**Sus scrofa F-box protein 40 (FBXO40)**

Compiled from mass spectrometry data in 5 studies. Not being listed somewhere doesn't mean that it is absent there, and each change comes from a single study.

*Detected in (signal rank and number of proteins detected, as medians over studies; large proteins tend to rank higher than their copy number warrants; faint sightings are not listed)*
- heart — no. 1400 of 2400 (1 study)
- left ventricle — no. 2200 of 5000 (1 study)
- skeletal muscle — no. 1700 of 3000 (1 study)
- right ventricle — no. 2300 of 5000 (1 study)
- left atrium — no. 2400 of 5200 (1 study)
- right atrium — no. 2800 of 5200 (1 study)
- heart left ventricle — no. 2400 of 3500 (1 study)

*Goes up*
- 6 months vs 0 months old, large-body Lijiang pigs, in longissimus dorsi muscle of large-body Lijiang pigs: quantified only in large 6 mo (n=3)

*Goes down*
- Duchenne muscular dystrophy model (DMD exon 52 deletion) vs wild type, in skeletal muscle (tibialis cranialis) of 3.5-month-old pigs: 2x (n=3)